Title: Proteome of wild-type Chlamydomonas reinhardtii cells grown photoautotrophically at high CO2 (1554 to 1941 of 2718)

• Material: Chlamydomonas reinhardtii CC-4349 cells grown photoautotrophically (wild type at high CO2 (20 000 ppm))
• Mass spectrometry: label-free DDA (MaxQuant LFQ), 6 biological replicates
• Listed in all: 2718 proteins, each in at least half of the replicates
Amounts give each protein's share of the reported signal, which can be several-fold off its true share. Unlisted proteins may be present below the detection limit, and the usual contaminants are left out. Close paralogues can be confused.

Rank	Gene	Protein	Amount (ppm)	Seen in
1554	CHLRE_12g544000v5	NADP-dependent oxidoreductase domain-containing protein	62	6/6
1555	CHLRE_06g260450v5	Uncharacterized protein	62	5/6
1556	CHLRE_12g497900v5	Uncharacterized protein	61	3/6
1557	CHLRE_02g097250v5	Importin N-terminal domain-containing protein	61	6/6
1558	CHLRE_07g334900v5	Methyl-accepting transducer domain-containing protein	61	5/6
1559	CHLRE_11g476200v5	C3H1-type domain-containing protein	61	6/6
1560	CHLRE_01g029750v5	adenylate kinase	61	5/6
1561	CHLRE_03g174750v5	Uncharacterized protein	61	5/6
1562	CHLRE_09g400367v5	Uncharacterized protein	61	6/6
1563	CHLRE_01g033350v5	Aldehyde dehydrogenase domain-containing protein	61	5/6
1564	CHLRE_09g399178v5	MPN domain-containing protein	61	6/6
1565	CHLRE_16g673550v5	Methylthioribose-1-phosphate isomerase	61	6/6
1566	CHLRE_16g692901v5	CobW C-terminal domain-containing protein	61	4/6
1567	CHLRE_06g270750v5	Uncharacterized protein	61	6/6
1568	CHLRE_17g721700v5	Uncharacterized protein	61	6/6
1569	CHLRE_12g499350v5	Uncharacterized protein	61	6/6
1570	CHLRE_12g558650v5	Translation initiation factor eIF2B subunit delta	61	6/6
1571	CHLRE_17g746597v5	Carboxypeptidase	60	5/6
1572	CHLRE_13g577850v5	Uncharacterized protein	60	6/6
1573	Q39618	SF-assemblin	60	6/6
1574	CHLRE_07g339250v5	WH1 domain-containing protein	60	6/6
1575	CHLRE_03g182500v5	Signal recognition particle subunit SRP72	60	6/6
1576	CHLRE_12g553100v5	Enhancer of mRNA-decapping protein 4 C-terminal domain-containing protein	60	6/6
1577	CHLRE_01g019600v5	Uncharacterized protein	60	3/6
1578	CHLRE_04g215150v5	Starch synthase, chloroplastic/amyloplastic	60	6/6
1579	CHLRE_16g662150v5	CCB1	60	5/6
1580	CHLRE_16g676550v5	Uncharacterized protein	60	6/6
1581	CHLRE_03g189500v5	Uncharacterized protein	60	3/6
1582	CHLRE_01g015600v5	TOG domain-containing protein	60	6/6
1583	CHLRE_17g725650v5	Uncharacterized protein	59	6/6
1584	CHLRE_15g637761v5	ABC transporter domain-containing protein	59	6/6
1585	CHLRE_11g467759v5	Uncharacterized protein	59	5/6
1586	SSNA1	Microtubule nucleation factor SSNA1	59	6/6
1587	CHLRE_15g635650v5	SAP domain-containing protein	59	6/6
1588	CHLRE_06g255400v5	Uncharacterized protein	59	5/6
1589	CHLRE_02g143667v5	Plastid lipid-associated protein/fibrillin conserved domain-containing protein	59	6/6
1590	CHLRE_16g658650v5	Myosin heavy chain	59	6/6
1591	CHLRE_09g388500v5	Rubisco LSMT substrate-binding domain-containing protein	59	6/6
1592	CHLRE_02g118300v5	RNA helicase	59	6/6
1593	CHLRE_07g314650v5	Uncharacterized protein	59	6/6
1594	CHLRE_01g038850v5	Uncharacterized protein	59	6/6
1595	CHLRE_02g106550v5	Survival of motor neuron-related-splicing factor 30	59	5/6
1596	CHLRE_03g168550v5	Amino acid transporter transmembrane domain-containing protein	59	5/6
1597	CHLRE_08g360950v5	Uncharacterized protein	59	4/6
1598	CHLRE_08g384900v5	Protein kinase domain-containing protein	59	6/6
1599	CHLRE_02g095400v5	Brix domain-containing protein	59	6/6
1600	CHLRE_06g292500v5	Uncharacterized protein	58	6/6
1601	Cre13.g572700_4532.1.p		58	6/6
1602	CHLRE_01g023787v5	ABC transporter domain-containing protein	58	6/6
1603	CHLRE_17g737100v5	Meiosis-specific nuclear structural protein 1	58	6/6
1604	CHLRE_07g333150v5	Uncharacterized protein	58	6/6
1605	CHLRE_14g626200v5	procollagen-proline 4-dioxygenase	58	4/6
1606	CHLRE_07g325450v5	Steroid 5-alpha reductase C-terminal domain-containing protein	58	6/6
1607	CHLRE_06g303300v5	Peptidyl-prolyl cis-trans isomerase CYP38-like PsbQ-like domain-containing protein	58	6/6
1608	CHLRE_10g461350v5	Uncharacterized protein	58	6/6
1609	CHLRE_03g144647v5	Uncharacterized protein	58	5/6
1610	CHLRE_08g367600v5	Cysteine synthase	58	6/6
1611	CHLRE_11g467617v5	Uncharacterized protein	58	6/6
1612	CHLRE_03g172500v5	Ubiquinol oxidase	58	5/6
1613	CHLRE_04g225400v5	Uncharacterized protein	58	6/6
1614	CHLRE_07g330100v5	dolichyl-diphosphooligosaccharide--protein glycotransferase	58	6/6
1615	CHLRE_01g017050v5	Uncharacterized protein	58	6/6
1616	Cre05.g248500_4532.1.p		58	6/6
1617	CHLRE_02g141550v5	Lon N-terminal domain-containing protein	57	6/6
1618	CHLRE_17g739550v5	Uncharacterized protein	57	6/6
1619	CHLRE_02g075900v5	Uncharacterized protein	57	6/6
1620	RSP4	Flagellar radial spoke protein 4	57	6/6
1621	CHLRE_01g004350v5	BRO1 domain-containing protein	57	6/6
1622	CHLRE_16g675450v5	Short-chain dehydrogenase/reductase	57	6/6
1623	CHLRE_03g179860v5	SAM-dependent MTase RsmB/NOP-type domain-containing protein	57	6/6
1624	CHLRE_09g394350v5	Uncharacterized protein	57	6/6
1625	CHLRE_10g423300v5	Peptidase S9 prolyl oligopeptidase catalytic domain-containing protein	57	6/6
1626	CHLRE_10g432900v5	NADP-dependent oxidoreductase domain-containing protein	57	5/6
1627	CHLRE_01g044400v5	Uncharacterized protein	57	6/6
1628	CHLRE_07g352850v5	Uncharacterized protein	57	6/6
1629	CHLRE_08g378850v5	ribose-phosphate diphosphokinase	57	5/6
1630	CHLRE_01g048750v5	PROP1-like PPR domain-containing protein	57	6/6
1631	CHLRE_02g141200v5	Nicotinate-nucleotide pyrophosphorylase [carboxylating]	57	6/6
1632	CHLRE_16g674950v5	Amine oxidase domain-containing protein	57	5/6
1633	CHLRE_03g189350v5	DUF7148 domain-containing protein	56	6/6
1634	CHLRE_07g319950v5	Uncharacterized protein	56	6/6
1635	CHLRE_03g197000v5	Ribosome production factor 2 homolog	56	6/6
1636	CHLRE_03g169150v5	RRM domain-containing protein	56	6/6
1637	CHLRE_12g542350v5	UspA domain-containing protein	56	3/6
1638	CHLRE_13g607050v5	Sulfurtransferase	56	6/6
1639	CHLRE_16g658526v5	Uncharacterized protein	56	6/6
1640	CHLRE_16g680944v5	CP-type G domain-containing protein	56	6/6
1641	CHLRE_06g282900v5	Uncharacterized protein	56	6/6
1642	CHLRE_14g621751v5	UTP-monosaccharide-1-phosphate uridylyltransferase	56	6/6
1643	CHLRE_06g251650v5	SPX domain-containing protein	56	6/6
1644	CHLRE_11g474950v5	Uncharacterized protein	56	6/6
1645	CHLRE_06g273450v5	Uncharacterized protein	56	6/6
1646	CHLRE_10g419750v5	Plastid-encoded RNA polymerase subunit alpha	56	6/6
1647	CHLRE_01g069472v5	cysteine--tRNA ligase	56	6/6
1648	CHLRE_03g192850v5	RNA cytidine acetyltransferase	56	6/6
1649	CHLRE_01g049900v5	Uncharacterized protein	56	6/6
1650	CHLRE_12g552850v5	GCVT N-terminal domain-containing protein	56	6/6
1651	Cre12.g499500_4532.1.p		56	6/6
1652	CHLRE_04g215600v5	Thiol methyltransferase 2	56	6/6
1653	CHLRE_03g204650v5	Mitochondrial NADH:ubiquinone oxidoreductase 13 kDa subunit	55	4/6
1654	CCS1	Cytochrome c biogenesis protein CCS1, chloroplastic	55	6/6
1655	CHLRE_06g304800v5	Epidermal growth factor receptor substrate 15	55	6/6
1656	CHLRE_09g393728v5	SET domain-containing protein	55	6/6
1657	CHLRE_02g077850v5	Uncharacterized protein	55	6/6
1658	CHLRE_02g077401v5	Uncharacterized protein	55	6/6
1659	Cre07.g334800_4532.1.p		55	3/6
1660	CHLRE_03g167250v5	Uncharacterized protein	55	6/6
1661	CHLRE_08g378750v5	Uncharacterized protein	55	6/6
1662	CHLRE_04g223800v5	4a-hydroxytetrahydrobiopterin dehydratase	55	5/6
1663	CHLRE_10g439900v5	Uncharacterized protein	55	6/6
1664	CHLRE_07g314900v5	ATP-dependent RNA helicase	55	6/6
1665	CHLRE_02g116250v5	GatB/YqeY domain-containing protein	55	3/6
1666	CHLRE_06g268800v5	Uncharacterized protein	55	6/6
1667	CHLRE_06g279250v5	WIBG Mago-binding domain-containing protein	54	6/6
1668	CHLRE_01g016556v5	Casein kinase II subunit beta	54	5/6
1669	CHLRE_03g154950v5	Uncharacterized protein	54	6/6
1670	CHLRE_03g148950v5	S1 motif domain-containing protein	54	6/6
1671	CHLRE_05g235550v5	Uncharacterized protein	54	3/6
1672	CHLRE_06g307450v5	Splicing factor 3A subunit 1	54	6/6
1673	CHLRE_09g407250v5	Uncharacterized protein	54	6/6
1674	CHLRE_13g579901v5	Protease Do-like PDZ domain-containing protein	54	6/6
1675	CHLRE_14g631200v5	IC97/Casc1 N-terminal domain-containing protein	54	3/6
1676	STT7	Serine/threonine-protein kinase stt7, chloroplastic	54	6/6
1677	CHLRE_03g144707v5	phosphoglucomutase (alpha-D-glucose-1,6-bisphosphate-dependent)	54	6/6
1678	CHLRE_01g032000v5	Vacuolar protein 8	53	6/6
1679	CHLRE_16g683793v5	Pescadillo homolog	53	6/6
1680	CHLRE_03g178600v5	DNA topoisomerase I	53	6/6
1681	D1BLIC	Cytoplasmic dynein 2 light intermediate chain 1	53	5/6
1682	CHLRE_02g093750v5	Thioredoxin domain-containing protein	53	6/6
1683	CHLRE_03g144164v5	Peptidase M50 domain-containing protein	53	6/6
1684	CHLRE_17g716400v5	ZN622/Rei1/Reh1 zinc finger C2H2-type domain-containing protein	53	6/6
1685	Lhcb4	Chlorophyll a-b binding protein CP29	53	6/6
1686	CHLRE_02g073650v5	Pre-mRNA-processing factor 19	53	6/6
1687	CHLRE_04g216902v5	Dynein assembly factor with WD repeat domains 1	53	6/6
1688	CHLRE_13g562450v5	Importin N-terminal domain-containing protein	53	6/6
1689	CHLRE_06g296500v5	Uncharacterized protein	53	5/6
1690	CHLRE_03g182900v5	Uncharacterized protein	53	6/6
1691	CHLRE_13g563150v5	Uncharacterized protein	53	6/6
1692	CHLRE_13g565650v5	Uncharacterized protein	53	5/6
1693	CHLRE_02g102450v5	Uncharacterized protein	53	6/6
1694	CHLRE_17g722350v5	Uncharacterized protein	52	6/6
1695	CHLRE_07g342920v5	Xaa-Pro dipeptidase	52	5/6
1696	CHLRE_03g180250v5	inositol-3-phosphate synthase	52	5/6
1697	CHLRE_03g173000v5	Uncharacterized protein	52	5/6
1698	CHLRE_07g314100v5	Ribosomal protein L1	52	6/6
1699	CHLRE_08g375200v5	EF-hand domain-containing protein	52	6/6
1700	CHLRE_03g155850v5	SPOC domain-containing protein	52	6/6
1701	CHLRE_16g682100v5	Ketoreductase domain-containing protein	52	4/6
1702	CHLRE_04g216100v5	Lactoylglutathione lyase	52	6/6
1703	CHLRE_10g427150v5	Pre-mRNA-splicing factor ISY1	52	6/6
1704	CHLRE_03g185250v5	Starch synthase, chloroplastic/amyloplastic	52	5/6
1705	CHLRE_12g484150v5	Uncharacterized protein	52	6/6
1706	CHLRE_16g692751v5	Uncharacterized protein	52	3/6
1707	CHLRE_02g075650v5	Uncharacterized protein	52	6/6
1708	CHLRE_09g386731v5	Branchpoint-bridging protein	52	6/6
1709	CHLRE_16g665550v5	Cyclin-D1-binding protein 1-like N-terminal domain-containing protein	52	5/6
1710	CHLRE_03g180850v5	Protein transport protein SEC23	52	6/6
1711	CHLRE_12g554103v5	Uncharacterized protein	51	6/6
1712	CHLRE_01g030250v5	3'(2'),5'-bisphosphate nucleotidase	51	6/6
1713	CHLRE_16g649350v5	Uncharacterized protein	51	5/6
1714	CHLRE_02g094450v5	Pherophorin domain-containing protein	51	4/6
1715	CHLRE_10g446900v5	Uncharacterized protein	51	5/6
1716	CHLRE_06g288650v5	Fatty acid desaturase domain-containing protein	51	6/6
1717	ODA1	Outer dynein arm protein 1	51	6/6
1718	CHLRE_07g342350v5	Phosphodiesterase	51	6/6
1719	CHLRE_14g611300v5	Channelopsin 1	51	4/6
1720	CHLRE_06g277100v5	Saccharopine dehydrogenase NADP binding domain-containing protein	51	6/6
1721	CHLRE_03g199300v5	Activator of Hsp90 ATPase AHSA1-like N-terminal domain-containing protein	51	5/6
1722	Cre13.g585301_4532.3.p		51	5/6
1723	CHLRE_03g184550v5	DUF1995 domain-containing protein	51	6/6
1724	CHLRE_10g466650v5	EF-hand domain-containing protein	51	5/6
1725	CHLRE_06g290350v5	Uncharacterized protein	51	6/6
1726	CHLRE_12g500550v5	VWFA domain-containing protein	51	6/6
1727	CHLRE_12g529500v5	Putative rRNA methyltransferase	51	6/6
1728	CHLRE_12g495300v5	1-(5-phosphoribosyl)-5-[(5-phosphoribosylamino)methylideneamino] imidazole-4-carboxamide isomerase HISN3, chloroplastic	50	4/6
1729	CHLRE_08g364300v5	VWFA domain-containing protein	50	6/6
1730	CHLRE_03g195200v5	Uncharacterized protein	50	6/6
1731	CHLRE_13g575900v5	SERRATE/Ars2 C-terminal domain-containing protein	50	5/6
1732	CHLRE_03g201776v5	RWD domain-containing protein	50	5/6
1733	CHLRE_03g207825v5	Translation initiation factor eIF2B subunit gamma	50	6/6
1734	CHLRE_17g699000v5	Phosphate acetyltransferase	50	6/6
1735	CHLRE_14g629500v5	Coiled-coil domain-containing protein	50	5/6
1736	CHLRE_07g351000v5	Uncharacterized protein	50	6/6
1737	CHLRE_17g718600v5	Serine aminopeptidase S33 domain-containing protein	50	5/6
1738	CHLRE_09g405400v5	Uncharacterized protein	50	6/6
1739	CHLRE_05g234300v5	PCI domain-containing protein	50	6/6
1740	CHLRE_02g104650v5	RRM domain-containing protein	50	6/6
1741	CRD1	Magnesium-protoporphyrin IX monomethyl ester [oxidative] cyclase 1, chloroplastic	50	6/6
1742	CHLRE_02g086887v5	Peptidase S59 domain-containing protein	50	6/6
1743	CHLRE_01g013600v5	BAT2 N-terminal domain-containing protein	50	6/6
1744	CHLRE_10g465550v5	Clp R domain-containing protein	50	5/6
1745	CHLRE_01g002400v5	Fungal lipase-type domain-containing protein	50	6/6
1746	CHLRE_14g618950v5	ER membrane protein complex subunit 10	49	6/6
1747	CHLRE_16g675602v5	OST3/OST6 family protein	49	6/6
1748	CHLRE_07g326600v5	protein disulfide-isomerase	49	6/6
1749	CHLRE_11g468356v5	NUA/TPR/MLP1-2-like domain-containing protein	49	5/6
1750	CHLRE_13g569350v5	Flavanone 4-reductase	49	6/6
1751	CHLRE_12g549300v5	Putative aquaporin	49	3/6
1752	CHLRE_08g362650v5	Uncharacterized protein	49	6/6
1753	CHLRE_06g268450v5	Uncharacterized protein	49	6/6
1754	CHLRE_10g463350v5	Uncharacterized protein	49	6/6
1755	CHLRE_12g497350v5	Uncharacterized protein	49	6/6
1756	CHLRE_01g050150v5	NADH:flavin oxidoreductase/NADH oxidase N-terminal domain-containing protein	49	6/6
1757	CHLRE_10g419050v5	Uncharacterized protein	48	6/6
1758	CHLRE_10g421700v5	Glycerol-3-phosphate dehydrogenase [NAD(+)]	48	6/6
1759	CHLRE_07g320950v5	Alfin N-terminal domain-containing protein	48	6/6
1760	CHLRE_07g329650v5	DUF924 domain-containing protein	48	6/6
1761	CHLRE_17g725750v5	TROVE domain-containing protein	48	6/6
1762	CHLRE_17g723250v5	Uncharacterized protein	48	5/6
1763	CHLRE_06g262900v5	Phosphofructokinase domain-containing protein	48	4/6
1764	CHLRE_12g508250v5	USP domain-containing protein	48	6/6
1765	CHLRE_12g521350v5	Uncharacterized protein	48	6/6
1766	CHLRE_13g577450v5	glycerol-3-phosphate dehydrogenase	48	6/6
1767	CHLRE_05g233300v5	diphthine methyl ester synthase	48	6/6
1768	CHLRE_06g268750v5	Malic enzyme	48	6/6
1769	CHLRE_10g461900v5	NADP-dependent oxidoreductase domain-containing protein	48	6/6
1770	CHLRE_06g279750v5	Methionine aminopeptidase	47	5/6
1771	CHLRE_16g654300v5	Nucleoside diphosphate kinase 6	47	6/6
1772	CHLRE_16g664000v5	SET domain-containing protein	47	6/6
1773	CHLRE_09g398067v5	peptidylprolyl isomerase	47	6/6
1774	CHLRE_03g164350v5	palmitoyl-protein hydrolase	47	6/6
1775	CHLRE_04g225900v5	Uncharacterized protein	47	6/6
1776	CHLRE_03g202400v5	Mitochondrial carrier protein	47	6/6
1777	CHLRE_08g367200v5	Uncharacterized protein	47	6/6
1778	CHLRE_02g079300v5	Uncharacterized protein	47	6/6
1779	CHLRE_10g440900v5	Ribosomal RNA-processing protein 43	47	6/6
1780	CHLRE_02g073750v5	Kinesin-like protein	47	6/6
1781	CHLRE_02g100200v5	Mitochondrial NADH:ubiquinone oxidoreductase 19 kDa subunit	47	3/6
1782	CHLRE_01g002350v5	NEDD8-activating enzyme E1 regulatory subunit	47	6/6
1783	CHLRE_02g141506v5	Exportin-T	47	6/6
1784	CHLRE_06g307600v5	Nucleosome assembly protein	47	4/6
1785	Cre16.g683050_4532.1.p		47	6/6
1786	CHLRE_16g672385v5	histidinol-phosphate transaminase	47	3/6
1787	CHLRE_02g103550v5	Uncharacterized protein	47	4/6
1788	CHLRE_13g569750v5	WW domain-containing protein	47	5/6
1789	CHLRE_16g659900v5	Uncharacterized protein	46	6/6
1790	CHLRE_06g278221v5	Uncharacterized protein	46	5/6
1791	CHLRE_16g684750v5	NADP-dependent oxidoreductase domain-containing protein	46	6/6
1792	CHLRE_10g420550v5	C-terminal processing peptidase	46	6/6
1793	CHLRE_12g520650v5	Tubby C-terminal domain-containing protein	46	6/6
1794	CHLRE_10g439550v5	Oxidation resistance protein 1	46	6/6
1795	CHLRE_10g424500v5	Ribokinase	46	6/6
1796	CHLRE_15g640350v5	RAP domain-containing protein	46	5/6
1797	CHLRE_10g444550v5	Peptidase S49 domain-containing protein	46	6/6
1798	CHLRE_16g671950v5	GIY-YIG domain-containing protein	46	6/6
1799	CHLRE_17g705850v5	PUA domain-containing protein	46	5/6
1800	CHLRE_03g170350v5	Uncharacterized protein	46	6/6
1801	CHLRE_12g522300v5	EF-hand domain-containing protein	46	6/6
1802	CHLRE_11g467699v5	SM/Sec1-family protein	46	6/6
1803	CHLRE_06g250450v5	Uncharacterized protein	46	6/6
1804	CHLRE_07g325716v5	DNA ligase	46	4/6
1805	CHLRE_01g000850v5	Uncharacterized protein	46	4/6
1806	CHLRE_10g428050v5	Uncharacterized protein	46	6/6
1807	FEN1	Flap endonuclease 1	46	6/6
1808	CHLRE_16g681238v5	TrmE-type G domain-containing protein	46	6/6
1809	CHLRE_09g404650v5	Vacuolar protein sorting-associated protein 51 homolog	46	6/6
1810	CHLRE_13g569200v5	Signal recognition particle 54 kDa protein	45	6/6
1811	CHLRE_12g533800v5	Peptidyl-prolyl cis-trans isomerase	45	4/6
1812	CHLRE_16g651500v5	Uncharacterized protein	45	5/6
1813	CHLRE_03g155200v5	chorismate mutase	45	6/6
1814	CHLRE_07g348250v5	Ribosome biogenesis protein NOP53	45	6/6
1815	Cre02.g095092_4532.2.p		45	5/6
1816	CHLRE_12g509000v5	Mitogen-activated protein kinase	45	6/6
1817	CHLRE_08g381702v5	Succinate-semialdehyde dehydrogenase, mitochondrial	45	5/6
1818	CHLRE_03g176651v5	MPN domain-containing protein	45	5/6
1819	CHLRE_03g143847v5	Uncharacterized protein	45	5/6
1820	CHLRE_01g045640v5	Carbohydrate kinase PfkB domain-containing protein	45	6/6
1821	CHLRE_06g251450v5	Quinolinate synthase, chloroplastic	45	6/6
1822	CHLRE_07g340050v5	Nuclear/nucleolar GTPase 2	45	6/6
1823	CHLRE_11g467590v5	Uncharacterized protein	45	5/6
1824	CHLRE_08g358950v5	MICOS complex subunit MIC60	45	6/6
1825	CHLRE_12g507450v5	Uncharacterized protein	45	5/6
1826	CHLRE_16g685277v5	Uncharacterized protein	44	6/6
1827	CHLRE_06g279000v5	Proteasome subunit beta	44	5/6
1828	CHLRE_06g298600v5	MYND-type domain-containing protein	44	6/6
1829	CHLRE_06g292700v5	Uncharacterized protein	44	6/6
1830	CHLRE_06g308450v5	Uncharacterized protein	44	3/6
1831	CHLRE_17g715000v5	33 kDa chaperonin	44	5/6
1832	CHLRE_14g610950v5	Proteasome subunit beta	44	3/6
1833	CHLRE_01g051100v5	SKI-interacting protein SKIP SNW domain-containing protein	44	6/6
1834	PRMT1	Protein arginine N-methyltransferase 1	44	4/6
1835	CHLRE_11g467575v5	Clp R domain-containing protein	44	6/6
1836	CHLRE_04g227350v5	CCR4-NOT transcription complex subunit 3	44	6/6
1837	CHLRE_17g744897v5	Uncharacterized protein	44	6/6
1838	CHLRE_17g739752v5	AAA+ ATPase domain-containing protein	44	6/6
1839	CHLRE_03g201400v5	PPM-type phosphatase domain-containing protein	44	6/6
1840	CHLRE_03g193700v5	AB hydrolase-1 domain-containing protein	44	5/6
1841	CHLRE_01g005813v5	Uncharacterized protein	44	6/6
1842	CHLRE_07g317150v5	Tyrosine specific protein phosphatases domain-containing protein	44	6/6
1843	CHLRE_07g326800v5	Serine/threonine-protein phosphatase 5	44	4/6
1844	CHLRE_12g546700v5	RRM domain-containing protein	44	6/6
1845	CHLRE_01g028250v5	Serine aminopeptidase S33 domain-containing protein	44	4/6
1846	CHLRE_14g621000v5	Crooked neck protein	44	6/6
1847	CHLRE_01g054150v5	Thioredoxin reductase	44	4/6
1848	CHLRE_06g296400v5	Isovaleryl-CoA dehydrogenase, mitochondrial	44	6/6
1849	CHLRE_06g284650v5	Tyrosine specific protein phosphatases domain-containing protein	44	4/6
1850	CHLRE_09g389912v5	Phospholipase A-2-activating protein	44	6/6
1851	CHLRE_03g155001v5	isoamylase	44	6/6
1852	CHLRE_12g542850v5	Acireductone dioxygenase	44	5/6
1853	CHLRE_12g549700v5	K Homology domain-containing protein	43	6/6
1854	CHLRE_02g118600v5	Uncharacterized protein	43	6/6
1855	CHLRE_03g197350v5	Uncharacterized protein	43	6/6
1856	CHLRE_01g023150v5	DNA replication licensing factor MCM5	43	4/6
1857	CHLRE_16g684350v5	Uncharacterized protein	43	6/6
1858	CHLRE_03g163700v5	Uncharacterized protein	43	6/6
1859	CHLRE_17g717100v5	Protein kinase domain-containing protein	43	6/6
1860	CHLRE_10g438100v5	Phosphoglycolate phosphatase	43	5/6
1861	CHLRE_12g496700v5	Uncharacterized protein	43	6/6
1862	CHLRE_16g683950v5	SRP54-type proteins GTP-binding domain-containing protein	43	6/6
1863	CHLRE_10g417500v5	peptidylprolyl isomerase	43	5/6
1864	CHLRE_11g475000v5	Intraflagellar transport protein 121	43	5/6
1865	CHLRE_12g526750v5	RNA-binding protein 8A	43	3/6
1866	CHLRE_04g218700v5	Translation initiation factor IF-1, chloroplastic	43	6/6
1867	CHLRE_03g182600v5	Uncharacterized protein	43	5/6
1868	CHLRE_06g278203v5	Uncharacterized protein	43	6/6
1869	CHLRE_04g213100v5	Uncharacterized protein	43	5/6
1870	CHLRE_02g084750v5	RRM domain-containing protein	43	5/6
1871	CHLRE_06g278167v5	Uncharacterized protein	42	6/6
1872	CHLRE_01g050550v5	Iron-binding zinc finger CDGSH type domain-containing protein	42	3/6
1873	CHLRE_17g709950v5	Uncharacterized protein	42	6/6
1874	CHLRE_16g676600v5	Methylenetetrahydrofolate reductase (NAD(P)H)	42	6/6
1875	CHLRE_01g022650v5	Beta-ureidopropionase	42	6/6
1876	CHLRE_10g454250v5	peptidylprolyl isomerase	42	6/6
1877	CHLRE_06g308350v5	Serine/threonine-protein phosphatase	42	4/6
1878	CHLRE_08g375550v5	Methyltransferase type 11 domain-containing protein	42	6/6
1879	CHLRE_04g217910v5	Uncharacterized protein	42	5/6
1880	CHLRE_02g147100v5	Uncharacterized protein	42	4/6
1881	CHLRE_03g194800v5	Protein CLP1 homolog	42	6/6
1882	CHLRE_13g562501v5	Selenide, water dikinase	42	6/6
1883	CHLRE_06g274700v5	Ubiquitin thioesterase OTU	42	6/6
1884	CHLRE_13g585100v5	VHS domain-containing protein	42	6/6
1885	CHLRE_03g196850v5	U3 small nucleolar RNA-associated protein 15 C-terminal domain-containing protein	42	6/6
1886	CHLRE_02g106300v5	Uncharacterized protein	42	6/6
1887	CHLRE_16g656300v5	Dihydrodipicolinate reductase N-terminal domain-containing protein	42	5/6
1888	CHLRE_17g697350v5	Pre-mRNA-splicing factor SPF27	42	6/6
1889	CHLRE_05g240800v5	Uncharacterized protein	42	4/6
1890	CHLRE_01g057061v5	Uncharacterized protein	41	6/6
1891	CHLRE_01g030200v5	PPM-type phosphatase domain-containing protein	41	6/6
1892	CHLRE_03g204150v5	Intraflagellar transport protein 80	41	5/6
1893	CHLRE_02g088700v5	U1-type domain-containing protein	41	6/6
1894	CHLRE_01g045902v5	MIP18 family-like domain-containing protein	41	6/6
1895	CHLRE_01g037800v5	Thioredoxin domain-containing protein	41	5/6
1896	CHLRE_06g280900v5	Golgi SNAP receptor complex member 1	41	6/6
1897	CHLRE_12g537550v5	Uncharacterized protein	41	6/6
1898	CHLRE_14g630859v5	3-hydroxyisobutyrate dehydrogenase	41	6/6
1899	CHLRE_02g143550v5	Uncharacterized protein	41	5/6
1900	CHLRE_17g709850v5	Probable acetate kinase	41	5/6
1901	CHLRE_02g146250v5	cysteine desulfurase	41	6/6
1902	CHLRE_17g715900v5	Bifunctional dihydrofolate reductase-thymidylate synthase	41	6/6
1903	CHLRE_08g382300v5	CCB4	41	5/6
1904	CHLRE_11g476050v5	AAA+ ATPase domain-containing protein	41	6/6
1905	CHLRE_16g674964v5	Pirin-like protein	41	4/6
1906	CHLRE_10g441500v5	Ubiquitin thioesterase	40	6/6
1907	CHLRE_07g344600v5	D-3-phosphoglycerate dehydrogenase	40	6/6
1908	CHLRE_12g542300v5	Uncharacterized protein	40	6/6
1909	CHLRE_12g520550v5	Importin N-terminal domain-containing protein	40	6/6
1910	CHLRE_06g282600v5	Uncharacterized protein	40	3/6
1911	Cre04.g800432_4532.1.p		40	5/6
1912	CHLRE_13g564050v5	PsbP C-terminal domain-containing protein	40	6/6
1913	CHLRE_16g681850v5	Uridine kinase	40	6/6
1914	CHLRE_26g756597v5	Uncharacterized protein	40	6/6
1915	Cre06.g278345_4532.1.p		40	4/6
1916	CHLRE_06g297750v5	Splicing factor 3a, subunit 3	40	6/6
1917	CHLRE_04g217935v5	TOG domain-containing protein	40	6/6
1918	CHLRE_07g319100v5	Prostaglandin E synthase 2	40	6/6
1919	CHLRE_01g019850v5	AAA+ ATPase domain-containing protein	40	6/6
1920	CHLRE_02g074511v5	K Homology domain-containing protein	40	4/6
1921	CHLRE_09g398993v5	4-hydroxyphenylpyruvate dioxygenase	40	6/6
1922	CHLRE_01g038650v5	RRM domain-containing protein	39	5/6
1923	CHLRE_10g455000v5	Protein kinase domain-containing protein	39	6/6
1924	CHLRE_16g673953v5	peptidylprolyl isomerase	39	4/6
1925	CHLRE_12g524100v5	MIF4G domain-containing protein	39	6/6
1926	CHLRE_07g338350v5	Iron-sulfur cluster biosynthesis family	39	5/6
1927	CHLRE_05g244900v5	AI-2E family transporter	39	5/6
1928	FAP9	Intraflagellar transport protein 22	39	5/6
1929	CHLRE_01g016050v5	MPN domain-containing protein	39	5/6
1930	CHLRE_13g586200v5	Uncharacterized protein	39	6/6
1931	CHLRE_17g747297v5	peptidyl-tRNA hydrolase	39	5/6
1932	CHLRE_12g501100v5	TRAM domain-containing protein	39	6/6
1933	CHLRE_06g268700v5	Uncharacterized protein	39	6/6
1934	CHLRE_16g690879v5	Band 7 domain-containing protein	39	6/6
1935	CHLRE_12g511050v5	Uncharacterized protein	39	4/6
1936	CHLRE_17g720950v5	3-oxo-5-alpha-steroid 4-dehydrogenase C-terminal domain-containing protein	39	5/6
1937	CHLRE_16g677700v5	Nucleoporin NSP1-like C-terminal domain-containing protein	39	4/6
1938	CHLRE_03g155250v5	Fungal lipase-like domain-containing protein	39	6/6
1939	CHLRE_02g142351v5	Thioredoxin domain-containing protein	39	5/6
1940	CHLRE_01g030800v5	COP9 signalosome complex subunit 2	39	6/6
1941	CHLRE_07g339750v5	Ferrochelatase	39	6/6